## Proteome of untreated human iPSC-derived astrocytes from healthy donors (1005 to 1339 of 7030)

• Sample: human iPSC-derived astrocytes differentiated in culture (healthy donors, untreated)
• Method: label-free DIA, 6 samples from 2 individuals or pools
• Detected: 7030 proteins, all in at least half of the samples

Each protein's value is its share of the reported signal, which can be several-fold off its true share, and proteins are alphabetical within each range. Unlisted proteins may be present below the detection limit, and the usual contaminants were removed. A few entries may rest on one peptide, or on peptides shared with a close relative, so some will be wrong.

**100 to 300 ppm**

| gene | description |
| --- | --- |
| ABCD3 | ATP-binding cassette sub-family D member 3 |
| ABCF1 | ATP-binding cassette sub-family F member 1 |
| ABHD10 | Palmitoyl-protein thioesterase ABHD10, mitochondrial |
| ABHD14A | Protein ABHD14A |
| ACACA | Acetyl-CoA carboxylase 1 |
| ACAT2 | Acetyl-CoA acetyltransferase, cytosolic |
| ACO1 | Cytoplasmic aconitate hydratase |
| ACP1 | Low molecular weight phosphotyrosine protein phosphatase |
| ADAR | Double-stranded RNA-specific adenosine deaminase |
| ADI1 | Acireductone dioxygenase |
| ADISSP | Adipose-secreted signaling protein |
| AGPS | Alkyldihydroxyacetonephosphate synthase, peroxisomal |
| AK2 | Adenylate kinase 2, mitochondrial |
| ALDH1B1 | Aldehyde dehydrogenase X, mitochondrial |
| ALDOC | Fructose-bisphosphate aldolase C |
| ALG5 | Dolichyl-phosphate beta-glucosyltransferase |
| AMPD2 | AMP deaminase 2 |
| ANGPTL4 | Angiopoietin-related protein 4 |
| ANP32A | Acidic leucine-rich nuclear phosphoprotein 32 family member A |
| AP1M1 | AP-1 complex subunit mu-1 |
| AP2S1 | AP-2 complex subunit sigma |
| AP3B1 | AP-3 complex subunit beta-1 |
| API5 | Apoptosis inhibitor 5 |
| ARF6 | ADP-ribosylation factor 6 |
| ARFGAP1 | ADP-ribosylation factor GTPase-activating protein 1 |
| ARHGAP1 | Rho GTPase-activating protein 1 |
| ARHGEF18 | Rho guanine nucleotide exchange factor 18 |
| ARL3 | ADP-ribosylation factor-like protein 3 |
| ARL8B | ADP-ribosylation factor-like protein 8B |
| ARMC9 | LisH domain-containing protein ARMC9 |
| ARPC3 | Actin-related protein 2/3 complex subunit 3 |
| ARPIN | Arpin |
| ARSA | Arylsulfatase A |
| ATAD3B/ATAD3A | ATPase family AAA domain-containing protein 3B |
| ATP1B1 | Sodium/potassium-transporting ATPase subunit beta-1 |
| ATP1B3 | Sodium/potassium-transporting ATPase subunit beta-3 |
| ATP2B1/ATP2B4/ATP2B2 | Plasma membrane calcium-transporting ATPase 1 |
| ATP2B4 | Plasma membrane calcium-transporting ATPase 4 |
| ATP5F1D | ATP synthase F(1) complex subunit delta, mitochondrial |
| ATP5MK | ATP synthase F(0) complex subunit k, mitochondrial |
| ATP5PD | ATP synthase peripheral stalk subunit d, mitochondrial |
| ATP6V0A1 | V-type proton ATPase 116 kDa subunit a 1 |
| ATP6V0C | V-type proton ATPase 16 kDa proteolipid subunit c |
| BAG2 | BAG family molecular chaperone regulator 2 |
| BAX | Apoptosis regulator BAX |
| BCKDHB | 2-oxoisovalerate dehydrogenase subunit beta, mitochondrial |
| BTF3 | Transcription factor BTF3 |
| BTF3L4 | Transcription factor BTF3 homolog 4 |
| BUB3 | Mitotic checkpoint protein BUB3 |
| CAD | Multifunctional protein CAD |
| CAPRIN1 | Caprin-1 |
| CBX3 | Chromobox protein homolog 3 |
| CCAR2 | Cell cycle and apoptosis regulator protein 2 |
| CCDC47 | PAT complex subunit CCDC47 |
| CCT6B | T-complex protein 1 subunit zeta-2 |
| CDC42BPB | Serine/threonine-protein kinase MRCK beta |
| CHCHD3 | MICOS complex subunit MIC19 |
| CHID1 | Chitinase domain-containing protein 1 |
| CHPF | Chondroitin sulfate synthase 2 |
| CNP | 2',3'-cyclic-nucleotide 3'-phosphodiesterase |
| CNPY2 | Protein canopy homolog 2 |
| COL12A1 | Collagen alpha-1(XII) chain |
| COL4A1/COL4A5 | Collagen alpha-1(IV) chain |
| COL6A1 | Collagen alpha-1(VI) chain |
| CPNE1 | Copine-1 |
| CPSF6 | Cleavage and polyadenylation specificity factor subunit 6 |
| CRKL | Crk-like protein |
| CROCC2/STMN1/STMN2/… | Ciliary rootlet coiled-coil protein 2 |
| CRTAP | Cartilage-associated protein |
| CSE1L | Exportin-2 |
| CSRP1 | Cysteine and glycine-rich protein 1 |
| CTBP2 | C-terminal-binding protein 2 |
| CTNNA2/CTNNA1 | Catenin alpha-2 |
| CTSC | Dipeptidyl peptidase 1 |
| CTSF | Cathepsin F |
| CUL4B | Cullin-4B |
| CYC1 | Cytochrome c1, heme protein, mitochondrial |
| DAD1 | Dolichyl-diphosphooligosaccharide--protein glycosyltransferase subunit DAD1 |
| DAZAP1 | DAZ-associated protein 1 |
| DCTN4 | Dynactin subunit 4 |
| DDT | D-dopachrome decarboxylase |
| DDX27 | Probable ATP-dependent RNA helicase DDX27 |
| DDX50/DDX21 | ATP-dependent RNA helicase DDX50 |
| DDX6 | Probable ATP-dependent RNA helicase DDX6 |
| DENR | Density-regulated protein |
| DHX15 | ATP-dependent RNA helicase DHX15 |
| DNAJA1 | DnaJ homolog subfamily A member 1 |
| DNAJB11 | DnaJ homolog subfamily B member 11 |
| DOCK10 | Dedicator of cytokinesis protein 10 |
| DOCK7 | Dedicator of cytokinesis protein 7 |
| DPP7 | Dipeptidyl peptidase 2 |
| DYSF/MYOF | Dysferlin |
| EBP | 3-beta-hydroxysteroid-Delta(8),Delta(7)-isomerase |
| EHD1/EHD3/EHD2 | EH domain-containing protein 1 |
| EHD2 | EH domain-containing protein 2 |
| EIF3J | Eukaryotic translation initiation factor 3 subunit J |
| EIF3K | Eukaryotic translation initiation factor 3 subunit K |
| EIF3L | Eukaryotic translation initiation factor 3 subunit L |
| EIF4A2 | Eukaryotic initiation factor 4A-II |
| EIF4E | Eukaryotic translation initiation factor 4E |
| EIF5 | Eukaryotic translation initiation factor 5 |
| ELOB | Elongin-B |
| ELOC | Elongin-C |
| ENAH | Protein enabled homolog |
| ENO2 | Gamma-enolase |
| FAF2 | FAS-associated factor 2 |
| FARSA | Phenylalanine--tRNA ligase alpha subunit |
| FAT3 | Protocadherin Fat 3 |
| FBN1 | Fibrillin-1 |
| FERMT2 | Fermitin family homolog 2 |
| FKBP4 | Peptidyl-prolyl cis-trans isomerase FKBP4 |
| FKBP7 | Peptidyl-prolyl cis-trans isomerase FKBP7 |
| FLOT1 | Flotillin-1 |
| FNBP1L | Formin-binding protein 1-like |
| FYN/YES1/SRC | Tyrosine-protein kinase Fyn |
| G3BP2 | Ras GTPase-activating protein-binding protein 2 |
| GALE | UDP-glucose 4-epimerase |
| GAPVD1 | GTPase-activating protein and VPS9 domain-containing protein 1 |
| GART | Trifunctional purine biosynthetic protein adenosine-3 |
| GATD3 | Glutamine amidotransferase-like class 1 domain-containing protein 3, mitochondrial |
| GCN1 | Stalled ribosome sensor GCN1 |
| GET3 | ATPase GET3 |
| GFUS | GDP-L-fucose synthase |
| GIT1 | ARF GTPase-activating protein GIT1 |
| GLOD4 | Glyoxalase domain-containing protein 4 |
| GLRX3 | Glutaredoxin-3 |
| GMPS | GMP synthase [glutamine-hydrolyzing] |
| GNA11/GNAQ | Guanine nucleotide-binding protein subunit alpha-11 |
| GNB2 | Guanine nucleotide-binding protein G(I)/G(S)/G(T) subunit beta-2 |
| GNPDA1 | Glucosamine-6-phosphate deaminase 1 |
| GPD2 | Glycerol-3-phosphate dehydrogenase, mitochondrial |
| GSK3A/GSK3B | Glycogen synthase kinase-3 alpha |
| GSPT1 | Eukaryotic peptide chain release factor GTP-binding subunit ERF3A |
| GSR | Glutathione reductase, mitochondrial |
| GSS | Glutathione synthetase |
| GYG1 | Glycogenin-1 |
| HSD17B12 | Very-long-chain 3-oxoacyl-CoA reductase |
| HSDL2 | Hydroxysteroid dehydrogenase-like protein 2 |
| HSP90AB4P | Putative heat shock protein HSP 90-beta 4 |
| HUWE1 | E3 ubiquitin-protein ligase HUWE1 |
| IARS2 | Isoleucine--tRNA ligase, mitochondrial |
| IGF2R | Cation-independent mannose-6-phosphate receptor |
| IKBKB | Inhibitor of nuclear factor kappa-B kinase subunit beta |
| IMPA1 | Inositol monophosphatase 1 |
| IRGQ | Immunity-related GTPase family Q protein |
| IVD | Isovaleryl-CoA dehydrogenase, mitochondrial |
| KHDRBS1 | KH domain-containing, RNA-binding, signal transduction-associated protein 1 |
| KPNA3/KPNA4 | Importin subunit alpha-4 |
| L2HGDH | L-2-hydroxyglutarate dehydrogenase, mitochondrial |
| LAMB2 | Laminin subunit beta-2 |
| LANCL1 | Glutathione S-transferase LANCL1 |
| LAP3 | Cytosol aminopeptidase |
| LARP1 | La-related protein 1 |
| LIMA1 | LIM domain and actin-binding protein 1 |
| LIMD2/LIMA1 | LIM domain-containing protein 2 |
| LIMS1 | LIM and senescent cell antigen-like-containing domain protein 1 |
| LONP1 | Lon protease homolog, mitochondrial |
| LPP | Lipoma-preferred partner |
| LRRC47 | Leucine-rich repeat-containing protein 47 |
| LTV1 | Protein LTV1 homolog |
| LUC7L/LUC7L2 | Putative RNA-binding protein Luc7-like 1 |
| LUC7L2 | Putative RNA-binding protein Luc7-like 2 |
| MAGED2 | Melanoma-associated antigen D2 |
| MAP2K2/MAP2K1 | Dual specificity mitogen-activated protein kinase kinase 2 |
| MAP4K4 | Mitogen-activated protein kinase kinase kinase kinase 4 |
| MCTS1 | Malignant T-cell-amplified sequence 1 |
| ME2 | NAD-dependent malic enzyme, mitochondrial |
| MESD | LRP chaperone MESD |
| MRC2 | C-type mannose receptor 2 |
| MRPL37 | Large ribosomal subunit protein mL37 |
| MRPL39 | Large ribosomal subunit protein mL39 |
| MTAP | S-methyl-5'-thioadenosine phosphorylase |
| MTMR3 | Phosphatidylinositol-3,5-bisphosphate 3-phosphatase MTMR3 |
| MYL3 | Myosin light chain 3 |
| MYO1C | Unconventional myosin-Ic |
| NAA15 | N-alpha-acetyltransferase 15, NatA auxiliary subunit |
| NAE1 | NEDD8-activating enzyme E1 regulatory subunit |
| NAPA | Alpha-soluble NSF attachment protein |
| NCEH1 | Neutral cholesterol ester hydrolase 1 |
| NCK2 | Cytoplasmic protein NCK2 |
| NCKAP1 | Nck-associated protein 1 |
| NCSTN | Nicastrin |
| NDUFV1 | NADH dehydrogenase [ubiquinone] flavoprotein 1, mitochondrial |
| NHERF1 | Na(+)/H(+) exchange regulatory cofactor NHE-RF1 |
| NIT2 | Omega-amidase NIT2 |
| NKX2-1 | Homeobox protein Nkx-2.1 |
| NOMO3/NOMO1 | BOS complex subunit NOMO3 |
| NPTN | Neuroplastin |
| NSF | Vesicle-fusing ATPase |
| NSFL1C | NSFL1 cofactor p47 |
| NUDCD3 | NudC domain-containing protein 3 |
| NUDT5 | ADP-sugar pyrophosphatase |
| NUMA1 | Nuclear mitotic apparatus protein 1 |
| NUTF2 | Nuclear transport factor 2 |
| OGA | Protein O-GlcNAcase |
| OGT | UDP-N-acetylglucosamine--peptide N-acetylglucosaminyltransferase 110 kDa subunit |
| OSBP | Oxysterol-binding protein 1 |
| OTUB1 | Ubiquitin thioesterase OTUB1 |
| P3H3 | Prolyl 3-hydroxylase 3 |
| P4HA2 | Prolyl 4-hydroxylase subunit alpha-2 |
| PABPC4 | Polyadenylate-binding protein 4 |
| PAK3/PAK1/PAK2 | Serine/threonine-protein kinase PAK 3 |
| PAPSS1 | Bifunctional 3'-phosphoadenosine 5'-phosphosulfate synthase 1 |
| PBXIP1 | Pre-B-cell leukemia transcription factor-interacting protein 1 |
| PDCD4 | Programmed cell death protein 4 |
| PDIA5 | Protein disulfide-isomerase A5 |
| PDLIM5 | PDZ and LIM domain protein 5 |
| PEPD | Xaa-Pro dipeptidase |
| PGM1 | Phosphoglucomutase-1 |
| PHGDH | D-3-phosphoglycerate dehydrogenase |
| PHPT1 | 14 kDa phosphohistidine phosphatase |
| PITRM1 | Presequence protease, mitochondrial |
| PLAA | Phospholipase A-2-activating protein |
| PLOD2 | Procollagen-lysine,2-oxoglutarate 5-dioxygenase 2 |
| PMPCB | Mitochondrial-processing peptidase subunit beta |
| POFUT1 | GDP-fucose protein O-fucosyltransferase 1 |
| POFUT2 | GDP-fucose protein O-fucosyltransferase 2 |
| PPA2 | Inorganic pyrophosphatase 2, mitochondrial |
| PPL | Periplakin |
| PPP1CA | Serine/threonine-protein phosphatase PP1-alpha catalytic subunit |
| PPP1R12A | Protein phosphatase 1 regulatory subunit 12A |
| PPP3CA | Protein phosphatase 3 catalytic subunit alpha |
| PPP3CB/PPP3CA | Serine/threonine-protein phosphatase 2B catalytic subunit beta isoform |
| PRCP | Lysosomal Pro-X carboxypeptidase |
| PREP | Prolyl endopeptidase |
| PRKAR2A | cAMP-dependent protein kinase type II-alpha regulatory subunit |
| PRKCA | Protein kinase C alpha type |
| PRPF8 | Pre-mRNA-processing-splicing factor 8 |
| PRPH | Peripherin |
| PRRC2A | Protein PRRC2A |
| PRRC2B | Protein PRRC2B |
| PSAT1 | Phosphoserine aminotransferase |
| PSIP1/HDGF/HDGFL2/… | PC4 and SFRS1-interacting protein |
| PSMB2 | Proteasome subunit beta type-2 |
| PSMD12 | 26S proteasome non-ATPase regulatory subunit 12 |
| PSMD8 | 26S proteasome non-ATPase regulatory subunit 8 |
| PSME2 | Proteasome activator complex subunit 2 |
| PSPC1 | Paraspeckle component 1 |
| PTGR1 | Prostaglandin reductase 1 |
| PTPA | Serine/threonine-protein phosphatase 2A activator |
| PTPN1 | Tyrosine-protein phosphatase non-receptor type 1 |
| PTPN11 | Tyrosine-protein phosphatase non-receptor type 11 |
| PTTG1IP | Pituitary tumor-transforming gene 1 protein-interacting protein |
| PXDNL | Probable oxidoreductase PXDNL |
| QDPR | Dihydropteridine reductase |
| RAB18 | Ras-related protein Rab-18 |
| RAB35 | Ras-related protein Rab-35 |
| RAB5B | Ras-related protein Rab-5B |
| RAI14 | Ankycorbin |
| RALB | Ras-related protein Ral-B |
| RALYL | RNA-binding Raly-like protein |
| RANBP1 | Ran-specific GTPase-activating protein |
| RANGAP1 | Ran GTPase-activating protein 1 |
| RBFOX2 | RNA binding protein fox-1 homolog 2 |
| RBM25 | RNA-binding protein 25 |
| RBM3 | RNA-binding protein 3 |
| RBM8A | RNA-binding protein 8A |
| RCC1 | Regulator of chromosome condensation |
| RECQL | ATP-dependent DNA helicase Q1 |
| RECQL5 | ATP-dependent DNA helicase Q5 |
| REEP5 | Receptor expression-enhancing protein 5 |
| REXO2 | Oligoribonuclease, mitochondrial |
| RO60 | RNA-binding protein RO60 |
| RPL39/RPL39P5 | Large ribosomal subunit protein eL39 |
| RRP9 | U3 small nucleolar RNA-interacting protein 2 |
| SAE1 | SUMO-activating enzyme subunit 1 |
| SAMM50 | Sorting and assembly machinery component 50 homolog |
| SBDS | Ribosome maturation protein SBDS |
| SCAMP4 | Secretory carrier-associated membrane protein 4 |
| SCCPDH | Saccharopine dehydrogenase-like oxidoreductase |
| SCPEP1 | Retinoid-inducible serine carboxypeptidase |
| SEC16A | Protein transport protein Sec16A |
| SF3B1 | Splicing factor 3B subunit 1 |
| SGSH | N-sulphoglucosamine sulphohydrolase |
| SKIC3 | Superkiller complex protein 3 |
| SKP1 | S-phase kinase-associated protein 1 |
| SLC25A13 | Electrogenic aspartate/glutamate antiporter SLC25A13, mitochondrial |
| SLC35B2 | Adenosine 3'-phospho 5'-phosphosulfate transporter 1 |
| SMC1B | Structural maintenance of chromosomes protein 1B |
| SMC4 | Structural maintenance of chromosomes protein 4 |
| SNRPD1 | Small nuclear ribonucleoprotein Sm D1 |
| SNRPD3 | Small nuclear ribonucleoprotein Sm D3 |
| SNRPN | Small nuclear ribonucleoprotein-associated protein N |
| SNX2/SNX1 | Sorting nexin-2 |
| SNX6/SNX5 | Sorting nexin-6 |
| SON | Protein SON |
| SPARC | SPARC |
| SPCS2 | Signal peptidase complex subunit 2 |
| SPCS3 | Signal peptidase complex subunit 3 |
| SPTB/SPTBN1 | Spectrin beta chain, erythrocytic |
| SRP14 | Signal recognition particle 14 kDa protein |
| SRP9 | Signal recognition particle 9 kDa protein |
| SRPRA | Signal recognition particle receptor subunit alpha |
| SRRT | Serrate RNA effector molecule homolog |
| SRSF11 | Serine/arginine-rich splicing factor 11 |
| SRSF4/SRSF6 | Serine/arginine-rich splicing factor 4 |
| SSRP1 | FACT complex subunit SSRP1 |
| STMN1/STMN2 | Stathmin |
| STOML2 | Stomatin-like protein 2, mitochondrial |
| SUCLA2 | Succinate--CoA ligase [ADP-forming] subunit beta, mitochondrial |
| SUCLG1 | Succinate--CoA ligase [ADP/GDP-forming] subunit alpha, mitochondrial |
| SVIL | Supervillin |
| TECR | Very-long-chain enoyl-CoA reductase |
| TFRC | Transferrin receptor protein 1 |
| TIA1/TIAL1 | Cytotoxic granule associated RNA binding protein TIA1 |
| TIGAR | Fructose-2,6-bisphosphatase TIGAR |
| TM9SF2 | Transmembrane 9 superfamily member 2 |
| TM9SF3 | Transmembrane 9 superfamily member 3 |
| TM9SF4 | Transmembrane 9 superfamily member 4 |
| TMED7 | Transmembrane emp24 domain-containing protein 7 |
| TMEM109 | Voltage-gated monoatomic cation channel TMEM109 |
| TMEM263 | Transmembrane protein 263 |
| TMX3 | Protein disulfide-isomerase TMX3 |
| TNKS1BP1 | 182 kDa tankyrase-1-binding protein |
| TNPO1 | Transportin-1 |
| TRA2A | Transformer-2 protein homolog alpha |
| TRIOBP | TRIO and F-actin-binding protein |
| TRMT5 | tRNA (guanine(37)-N(1))-methyltransferase |
| TWF1 | Twinfilin-1 |
| U2SURP | U2 snRNP-associated SURP motif-containing protein |
| UAP1 | UDP-N-acetylhexosamine pyrophosphorylase |
| UBA6 | Ubiquitin-like modifier-activating enzyme 6 |
| UBE2M | NEDD8-conjugating enzyme Ubc12 |
| UBE2N | Ubiquitin-conjugating enzyme E2 N |
| UBE2Z | Ubiquitin-conjugating enzyme E2 Z |
| UPF1 | Regulator of nonsense transcripts 1 |
| USP47 | Ubiquitin carboxyl-terminal hydrolase 47 |
| USP7 | Ubiquitin carboxyl-terminal hydrolase 7 |
| UXS1 | UDP-glucuronic acid decarboxylase 1 |
| VAMP2/VAMP3 | Vesicle-associated membrane protein 2 |
| VKORC1 | Vitamin K epoxide reductase complex subunit 1 |
| VPS11 | Vacuolar protein sorting-associated protein 11 homolog |
| WASHC5 | WASH complex subunit 5 |
| YKT6 | Synaptobrevin homolog YKT6 |
| ZMPSTE24 | CAAX prenyl protease 1 homolog |